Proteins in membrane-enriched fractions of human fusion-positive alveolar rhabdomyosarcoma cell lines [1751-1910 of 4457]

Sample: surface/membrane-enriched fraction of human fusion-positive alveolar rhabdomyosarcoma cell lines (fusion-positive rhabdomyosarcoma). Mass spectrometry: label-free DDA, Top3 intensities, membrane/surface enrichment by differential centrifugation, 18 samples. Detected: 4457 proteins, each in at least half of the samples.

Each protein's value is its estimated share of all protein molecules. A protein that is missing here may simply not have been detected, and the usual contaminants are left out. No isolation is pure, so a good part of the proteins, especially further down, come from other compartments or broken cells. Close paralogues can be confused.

Adenylyl cyclase-associated protein 1 (CAP1) [Q01518]: 37 ppm, known location: cell membrane; Kinase D-interacting substrate of 220 kDa (KIDINS220) [Q9ULH0]: 37 ppm, known location: membrane and late endosome; Rab-like protein 6 (RABL6) [Q3YEC7]: 37 ppm, seen in 17 of 18, known location: cytoplasm and nucleus; Leucine-rich repeat-containing protein 57 (LRRC57) [Q8N9N7]: 37 ppm, known location: membrane; Protein PAT1 homolog 1 (PATL1) [Q86TB9]: 37 ppm, seen in 17 of 18, known location: cytoplasm and p-body; Actin nucleation-promoting factor WASL (WASL) [O00401]: 37 ppm, known location: cytoplasm and cytoskeleton; Protein O-linked-mannose beta-1,2-N-acetylglucosaminyltransferase 1 (POMGNT1) [Q8WZA1]: 37 ppm, seen in 17 of 18, known location: Golgi; Fibronectin type III domain-containing protein 3B (FNDC3B) [Q53EP0]: 37 ppm, known location: membrane; CMP-N-acetylneuraminate-beta-galactosamide-alpha-2,3-sialyltransferase 4 (ST3GAL4) [Q11206]: 37 ppm, seen in 16 of 18, known location: Golgi and secreted; RNA-binding protein RO60 (RO60) [P10155]: 37 ppm, known location: cytoplasm; Gamma-tubulin complex component 3 (TUBGCP3) [Q96CW5]: 37 ppm, known location: cytoplasm and cytoskeleton; Double-strand-break repair protein rad21 homolog (RAD21) [O60216]: 37 ppm, seen in 17 of 18, known location: nucleus and chromosome; Metaxin-1 (MTX1) [Q13505]: 37 ppm, known location: membrane and mitochondrion; SNARE-associated protein Snapin (SNAPIN) [O95295]: 37 ppm, known location: membrane and cytoplasm; Microtubule-associated protein 4 (MAP4) [P27816]: 37 ppm, seen in 15 of 18, known location: cytoplasm and cytoskeleton; THO complex subunit 2 (THOC2) [Q8NI27]: 37 ppm, known location: nucleus and cytoplasm; Protein SGT1 homolog (SUGT1) [Q9Y2Z0]: 37 ppm, seen in 17 of 18, known location: cytoplasm and nucleus; Negative elongation factor C/D (NELFCD) [Q8IXH7]: 37 ppm, known location: nucleus; Small ribosomal subunit protein mS39 (PTCD3) [Q96EY7]: 37 ppm, seen in 15 of 18, known location: mitochondrion; Proteasome activator complex subunit 2 (PSME2) [Q9UL46]: 37 ppm; Ubiquitin carboxyl-terminal hydrolase 7 (USP7) [Q93009]: 37 ppm, seen in 17 of 18, known location: nucleus and cytoplasm; DNA topoisomerase 2-alpha (TOP2A) [P11388]: 36 ppm, known location: cytoplasm and nucleus; Liprin-alpha-1 (PPFIA1) [Q13136]: 36 ppm, known location: cytoplasm and cell cortex; Peripheral plasma membrane protein CASK (CASK) [O14936]: 36 ppm, known location: nucleus and cytoplasm; WD repeat-containing protein 43 (WDR43) [Q15061]: 36 ppm, seen in 17 of 18, known location: nucleus and nucleolus; Endothelial differentiation-related factor 1 (EDF1) [O60869]: 36 ppm, seen in 14 of 18, known location: cytoplasm and nucleus; Trifunctional purine biosynthetic protein adenosine-3 (GART) [P22102]: 36 ppm, seen in 16 of 18; Hepatocyte growth factor receptor (MET) [P08581]: 36 ppm, seen in 14 of 18, known location: membrane and secreted; Coiled-coil domain-containing protein 8 (CCDC8) [Q9H0W5]: 36 ppm, seen in 13 of 18, known location: cytoplasm and cytoskeleton.
Sphingomyelin phosphodiesterase 4 (SMPD4) [Q9NXE4]: 36 ppm, known location: endoplasmic reticulum and Golgi; Reticulon-1 (RTN1) [Q16799]: 36 ppm, seen in 16 of 18, known location: endoplasmic reticulum and Golgi; Ephrin type-B receptor 4 (EPHB4) [P54760]: 36 ppm, seen in 15 of 18, known location: cell membrane; Splicing regulator ARVCF (ARVCF) [O00192]: 36 ppm, seen in 14 of 18, known location: cell junction and adherens junction; Glutamine--tRNA ligase (QARS1) [P47897]: 36 ppm, known location: cytoplasm and cytosol; Ribonucleoprotein PTB-binding 1 (RAVER1) [Q8IY67]: 36 ppm, known location: nucleus and cytoplasm; Dedicator of cytokinesis protein 7 (DOCK7) [Q96N67]: 36 ppm, known location: cell projection and axon; Succinate dehydrogenase [ubiquinone] iron-sulfur subunit, mitochondrial (SDHB) [P21912]: 36 ppm, known location: mitochondrion; Dual specificity mitogen-activated protein kinase kinase 2 (MAP2K2) [P36507]: 36 ppm, known location: cytoplasm and membrane; C-Jun-amino-terminal kinase-interacting protein 4 (SPAG9) [O60271]: 36 ppm, known location: cytoplasm and perinuclear region; ARF GTPase-activating protein GIT2 (GIT2) [Q14161]: 36 ppm; Vacuolar protein sorting-associated protein 11 homolog (VPS11) [Q9H270]: 36 ppm, known location: endosome and late endosome membrane; 3-ketoacyl-CoA thiolase, peroxisomal (ACAA1) [P09110]: 36 ppm, seen in 15 of 18, known location: peroxisome; 60S ribosomal export protein NMD3 (NMD3) [Q96D46]: 36 ppm, seen in 16 of 18, known location: cytoplasm and nucleus; KRR1 small subunit processome component homolog (KRR1) [Q13601]: 36 ppm, known location: nucleus and nucleolus; Ferritin heavy chain (FTH1) [P02794]: 36 ppm, known location: cytoplasm and lysosome; Protein YIPF5 (YIPF5) [Q969M3]: 36 ppm, seen in 17 of 18, known location: endoplasmic reticulum and Golgi; G2/mitotic-specific cyclin-B1 (CCNB1) [P14635]: 36 ppm, seen in 17 of 18, known location: cytoplasm and nucleus; Nucleolar protein 10 (NOL10) [Q9BSC4]: 36 ppm, seen in 17 of 18, known location: nucleus and nucleolus; Large ribosomal subunit protein uL11m (MRPL11) [Q9Y3B7]: 36 ppm, known location: mitochondrion; Integrin beta-5 (ITGB5) [P18084]: 35 ppm, seen in 17 of 18, known location: cell membrane; Ubiquitin-conjugating enzyme E2 G2 (UBE2G2) [P60604]: 35 ppm, known location: endoplasmic reticulum and lipid droplet; SWI/SNF complex subunit SMARCC2 (SMARCC2) [Q8TAQ2]: 35 ppm, seen in 16 of 18, known location: nucleus; Choline/ethanolamine transporter FLVCR1 (FLVCR1) [Q9Y5Y0]: 35 ppm, seen in 17 of 18, known location: cell membrane and mitochondrion; Nucleolar protein 16 (NOP16) [Q9Y3C1]: 35 ppm, known location: nucleus and nucleolus; Anthrax toxin receptor 2 (ANTXR2) [P58335]: 35 ppm, seen in 17 of 18, known location: cell membrane and endoplasmic reticulum; Protein PALS2 (PALS2) [Q9NZW5]: 35 ppm, seen in 17 of 18, known location: membrane; Pyruvate dehydrogenase E1 component subunit beta, mitochondrial (PDHB) [P11177]: 35 ppm, known location: mitochondrion; Zinc finger CCHC domain-containing protein 8 (ZCCHC8) [Q6NZY4]: 35 ppm, seen in 16 of 18, known location: nucleus and nucleoplasm.
Eukaryotic translation initiation factor 4E type 2 (EIF4E2) [O60573]: 35 ppm, known location: cytoplasm and p-body; 1-phosphatidylinositol 4,5-bisphosphate phosphodiesterase beta-3 (PLCB3) [Q01970]: 35 ppm, known location: cytoplasm and membrane; NADH dehydrogenase [ubiquinone] 1 alpha subcomplex subunit 13 (NDUFA13) [Q9P0J0]: 35 ppm, known location: mitochondrion and nucleus; Vacuolar fusion protein CCZ1 homolog (CCZ1/CCZ1B) [P86791]: 35 ppm, seen in 16 of 18, known location: lysosome; Pumilio homolog 3 (PUM3) [Q15397]: 35 ppm, seen in 15 of 18, known location: nucleus and nucleolus; SUMO-conjugating enzyme UBC9 (UBE2I) [P63279]: 35 ppm, known location: nucleus and cytoplasm; NADH dehydrogenase [ubiquinone] iron-sulfur protein 3, mitochondrial (NDUFS3) [O75489]: 35 ppm, known location: mitochondrion; UDP-glucose 6-dehydrogenase (UGDH) [O60701]: 35 ppm, seen in 10 of 18; Serine/threonine-protein kinase WNK1 (WNK1) [Q9H4A3]: 35 ppm, known location: cytoplasm and nucleus; TBC1 domain family member 4 (TBC1D4) [O60343]: 35 ppm, seen in 16 of 18, known location: cytoplasm; Transcription factor p65 (RELA) [Q04206]: 35 ppm, known location: nucleus and cytoplasm; Small ribosomal subunit protein mS34 (MRPS34) [P82930]: 35 ppm, known location: mitochondrion; Exosome complex component RRP4 (EXOSC2) [Q13868]: 35 ppm, known location: cytoplasm and nucleus; Conserved oligomeric Golgi complex subunit 7 (COG7) [P83436]: 35 ppm, seen in 17 of 18, known location: Golgi; Tubulin alpha chain-like 3 (TUBAL3) [A6NHL2]: 35 ppm, seen in 16 of 18, known location: cytoplasm and cytoskeleton; Vitamin K epoxide reductase complex subunit 1-like protein 1 (VKORC1L1) [Q8N0U8]: 35 ppm, known location: endoplasmic reticulum; Importin subunit alpha-5 (KPNA1) [P52294]: 35 ppm, seen in 15 of 18, known location: cytoplasm and nucleus; ATP-binding cassette sub-family D member 1 (ABCD1) [P33897]: 34 ppm, seen in 14 of 18, known location: peroxisome and mitochondrion; Required for meiotic nuclear division protein 1 homolog (RMND1) [Q9NWS8]: 34 ppm, seen in 16 of 18, known location: mitochondrion; Programmed cell death protein 5 (PDCD5) [O14737]: 34 ppm, seen in 17 of 18; Tetratricopeptide repeat protein 1 (TTC1) [Q99614]: 34 ppm, seen in 17 of 18; Superkiller complex protein 8 (SKIC8) [Q9GZS3]: 34 ppm, known location: nucleus and cytoplasm; Zinc transporter 6 (SLC30A6) [Q6NXT4]: 34 ppm, known location: Golgi; Isocitrate dehydrogenase [NADP], mitochondrial (IDH2) [P48735]: 34 ppm, seen in 15 of 18, known location: mitochondrion; Tetraspanin-6 (TSPAN6) [O43657]: 34 ppm, seen in 15 of 18, known location: membrane; 5'-AMP-activated protein kinase catalytic subunit alpha-1 (PRKAA1) [Q13131]: 34 ppm, known location: cytoplasm and nucleus; Beta-1,4-galactosyltransferase 1 (B4GALT1) [P15291]: 34 ppm, seen in 13 of 18, known location: Golgi and cell membrane; Transmembrane protein 179B (TMEM179B) [Q7Z7N9]: 34 ppm, known location: membrane; Sorting nexin-5 (SNX5) [Q9Y5X3]: 34 ppm, seen in 17 of 18, known location: endosome and early endosome.
Chondroitin sulfate synthase 1 (CHSY1) [Q86X52]: 34 ppm, known location: Golgi and secreted; Methyl-CpG-binding domain protein 3 (MBD3) [O95983]: 34 ppm, known location: nucleus and chromosome; FAST kinase domain-containing protein 4 (TBRG4) [Q969Z0]: 34 ppm, seen in 15 of 18, known location: mitochondrion; Microfibrillar-associated protein 1 (MFAP1) [P55081]: 34 ppm, seen in 17 of 18, known location: nucleus; Calmegin (CLGN) [O14967]: 34 ppm, seen in 15 of 18, known location: endoplasmic reticulum; TATA element modulatory factor (TMF1) [P82094]: 34 ppm, known location: cytoplasm and nucleus; Probable N-acetyltransferase 14 (NAT14) [Q8WUY8]: 34 ppm, known location: membrane; Small ribosomal subunit protein mS29 (DAP3) [P51398]: 34 ppm, known location: mitochondrion; Ras-related protein R-Ras (RRAS) [P10301]: 34 ppm, known location: cell membrane; Sperm-associated antigen 5 (SPAG5) [Q96R06]: 34 ppm, seen in 15 of 18, known location: cytoplasm and cytoskeleton; Sarcoplasmic/endoplasmic reticulum calcium ATPase 3 (ATP2A3) [Q93084]: 34 ppm, seen in 12 of 18, known location: nucleus and endoplasmic reticulum; RELT-like protein 1 (RELL1) [Q8IUW5]: 34 ppm, known location: cell membrane; Ribosome quality control complex subunit NEMF (NEMF) [O60524]: 34 ppm, seen in 15 of 18, known location: cytoplasm and cytosol; Calpain-5 (CAPN5) [O15484]: 34 ppm, seen in 11 of 18; mRNA export factor RAE1 (RAE1) [P78406]: 34 ppm, seen in 16 of 18, known location: cytoplasm and nucleus; Vesicle-associated membrane protein 4 (VAMP4) [O75379]: 34 ppm, seen in 17 of 18, known location: Golgi; Palmitoyltransferase ZDHHC20 (ZDHHC20) [Q5W0Z9]: 34 ppm, known location: Golgi and cell membrane; Nucleolar protein 6 (NOL6) [Q9H6R4]: 34 ppm, known location: nucleus and nucleolus; Choline transporter-like protein 1 (SLC44A1) [Q8WWI5]: 34 ppm, seen in 17 of 18, known location: cell membrane and mitochondrion; Ankyrin repeat and LEM domain-containing protein 2 (ANKLE2) [Q86XL3]: 34 ppm, seen in 17 of 18, known location: endoplasmic reticulum; Small ribosomal subunit protein mS31 (MRPS31) [Q92665]: 33 ppm, known location: mitochondrion; Exocyst complex component 4 (EXOC4) [Q96A65]: 33 ppm, known location: midbody and midbody ring; Chloride channel CLIC-like protein 1 (CLCC1) [Q96S66]: 33 ppm, seen in 17 of 18, known location: endoplasmic reticulum; Large subunit GTPase 1 homolog (LSG1) [Q9H089]: 33 ppm, known location: cytoplasm and endoplasmic reticulum; Proteasome subunit beta type-4 (PSMB4) [P28070]: 33 ppm, known location: cytoplasm and nucleus; Cytoplasmic 60S subunit biogenesis factor ZNF622 (ZNF622) [Q969S3]: 33 ppm, seen in 16 of 18, known location: cytoplasm and nucleus; Abl interactor 1 (ABI1) [Q8IZP0]: 33 ppm, seen in 17 of 18, known location: cytoplasm and nucleus; Serine/threonine-protein phosphatase 6 regulatory ankyrin repeat subunit A (ANKRD28) [O15084]: 33 ppm, known location: nucleus and nucleoplasm; Protein IWS1 homolog (IWS1) [Q96ST2]: 33 ppm, known location: nucleus.
Chitobiosyldiphosphodolichol beta-mannosyltransferase (ALG1) [Q9BT22]: 33 ppm, known location: endoplasmic reticulum; Programmed cell death protein 10 (PDCD10) [Q9BUL8]: 33 ppm, known location: cytoplasm and Golgi; Glutathione S-transferase P (GSTP1) [P09211]: 33 ppm, known location: cytoplasm and mitochondrion; Regulation of nuclear pre-mRNA domain-containing protein 1A (RPRD1A) [Q96P16]: 33 ppm, known location: nucleus; AP2-associated protein kinase 1 (AAK1) [Q2M2I8]: 33 ppm, known location: cell membrane and membrane; Serine/threonine-protein kinase 36 (STK36) [Q9NRP7]: 33 ppm, seen in 9 of 18, known location: cytoplasm and nucleus; Gamma-soluble NSF attachment protein (NAPG) [Q99747]: 33 ppm, seen in 17 of 18, known location: membrane and Golgi; Membrane-associated phosphatidylinositol transfer protein 3 (PITPNM3) [Q9BZ71]: 33 ppm, seen in 14 of 18, known location: endomembrane system; Eukaryotic translation initiation factor 4E transporter (EIF4ENIF1) [Q9NRA8]: 33 ppm, seen in 17 of 18, known location: cytoplasm and p-body; Ubiquitin-like protein 4A (UBL4A) [P11441]: 33 ppm, seen in 17 of 18, known location: cytoplasm and cytosol; Condensin-2 complex subunit D3 (NCAPD3) [P42695]: 33 ppm, seen in 17 of 18, known location: nucleus; Synaptosomal-associated protein 29 (SNAP29) [O95721]: 33 ppm, known location: cytoplasm and Golgi; Mitotic spindle assembly checkpoint protein MAD1 (MAD1L1) [Q9Y6D9]: 33 ppm, known location: nucleus and chromosome; Nucleoporin SEH1 (SEH1L) [Q96EE3]: 33 ppm, known location: chromosome and centromere; UDP-galactose translocator (SLC35A2) [P78381]: 33 ppm, seen in 17 of 18, known location: endoplasmic reticulum and Golgi; Proton-activated chloride channel (PACC1) [Q9H813]: 33 ppm, seen in 13 of 18, known location: cell membrane; NF-X1-type zinc finger protein NFXL1 (NFXL1) [Q6ZNB6]: 33 ppm, known location: membrane; Ubiquitin carboxyl-terminal hydrolase 10 (USP10) [Q14694]: 33 ppm, seen in 16 of 18, known location: cytoplasm and nucleus; DNA-directed RNA polymerases I, II, and III subunit RPABC1 (POLR2E) [P19388]: 33 ppm, known location: nucleus and nucleolus; Ran-specific GTPase-activating protein (RANBP1) [P43487]: 33 ppm; Tyrosine--tRNA ligase, cytoplasmic (YARS1) [P54577]: 33 ppm, seen in 17 of 18, known location: cytoplasm and nucleus; Carboxy-terminal domain RNA polymerase II polypeptide A small phosphatase 1 (CTDSP1) [Q9GZU7]: 33 ppm, seen in 15 of 18, known location: nucleus; Long-chain-fatty-acid--CoA ligase 4 (ACSL4) [O60488]: 33 ppm, seen in 17 of 18, known location: mitochondrion and peroxisome; Ragulator complex protein LAMTOR4 (LAMTOR4) [Q0VGL1]: 33 ppm, seen in 15 of 18, known location: lysosome; Conserved oligomeric Golgi complex subunit 8 (COG8) [Q96MW5]: 32 ppm, seen in 15 of 18, known location: Golgi; Erbin (ERBIN) [Q96RT1]: 32 ppm, known location: cell junction and hemidesmosome; V-type proton ATPase 16 kDa proteolipid subunit c (ATP6V0C) [P27449]: 32 ppm, known location: cytoplasmic vesicle and clathrin-coated vesicle membrane; WD repeat and FYVE domain-containing protein 1 (WDFY1) [Q8IWB7]: 32 ppm, seen in 14 of 18, known location: early endosome; Tumor protein D52 (TPD52) [P55327]: 32 ppm, seen in 15 of 18.
SAP domain-containing ribonucleoprotein (SARNP) [P82979]: 32 ppm, seen in 15 of 18, known location: nucleus; Small ubiquitin-related modifier 1 (SUMO1/SUMO1P1) [P63165]: 32 ppm, seen in 17 of 18, known location: nucleus and cytoplasm; Unconventional myosin-XVIIIa (MYO18A) [Q92614]: 32 ppm, seen in 17 of 18, known location: Golgi and cytoplasm; Nectin-2 (NECTIN2) [Q92692]: 32 ppm, seen in 15 of 18, known location: cell membrane; Tripeptidyl-peptidase 1 (TPP1) [O14773]: 32 ppm, seen in 16 of 18, known location: lysosome and melanosome; Putative RNA-binding protein Luc7-like 1 (LUC7L) [Q9NQ29]: 32 ppm, seen in 17 of 18; ELMO domain-containing protein 2 (ELMOD2) [Q8IZ81]: 32 ppm, seen in 17 of 18; Delta(3,5)-Delta(2,4)-dienoyl-CoA isomerase, mitochondrial (ECH1) [Q13011]: 32 ppm, seen in 17 of 18, known location: mitochondrion and peroxisome; Very long chain fatty acid elongase 1 (ELOVL1) [Q9BW60]: 32 ppm, known location: endoplasmic reticulum; Conserved oligomeric Golgi complex subunit 3 (COG3) [Q96JB2]: 32 ppm, known location: Golgi; Cyclin-G-associated kinase (GAK) [O14976]: 32 ppm, seen in 17 of 18, known location: cytoplasm and perinuclear region; Nuclear autoantigenic sperm protein (NASP) [P49321]: 32 ppm, known location: cytoplasm and nucleus; 28 kDa heat- and acid-stable phosphoprotein (PDAP1) [Q13442]: 32 ppm, seen in 16 of 18; Utrophin (UTRN) [P46939]: 32 ppm, seen in 17 of 18, known location: postsynaptic cell membrane and cytoplasm; Serine/arginine-rich splicing factor 4 (SRSF4) [Q08170]: 32 ppm, seen in 15 of 18, known location: nucleus.